**TJAP1 (Uncharacterized protein), Gallus gallus**

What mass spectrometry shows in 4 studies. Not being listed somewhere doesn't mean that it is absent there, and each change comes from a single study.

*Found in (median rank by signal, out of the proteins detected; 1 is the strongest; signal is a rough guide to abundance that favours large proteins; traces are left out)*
* DT40 cells  no. 3200 of 6100 (1 study)

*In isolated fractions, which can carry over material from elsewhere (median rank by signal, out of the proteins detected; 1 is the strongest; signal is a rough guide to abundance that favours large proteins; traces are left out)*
* DT40 cells, chromatin  no. 1200 of 4200 (1 study)

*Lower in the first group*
* chondrogenic micromass cultures from chicken embryonic limb bud chondroprogenitor cells | day 6 vs day 1 of chondrogenic culture | 2× (n=3)

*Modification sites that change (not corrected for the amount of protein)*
* S429 phosphorylation (E1C4Y9): chicken embryos (blastoderm) | diapause (cold storage at 16 °C for about a week) vs fresh | 1.4× higher (n=3)
* S429 phosphorylation (E1C4Y9): chicken embryos (blastoderm) | 4 h incubation at 37.8 °C vs diapause | 1.4× lower (n=3)